**FN1 – Uncharacterized protein in Cavia porcellus**

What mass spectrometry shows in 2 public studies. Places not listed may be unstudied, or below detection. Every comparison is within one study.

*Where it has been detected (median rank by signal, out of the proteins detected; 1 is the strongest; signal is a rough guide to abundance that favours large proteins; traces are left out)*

• sclera	no. 39 of 6100 (1 study)
• choroid	no. 170 of 6700 (1 study)
• cochlea	no. 560 of 1300 (1 study)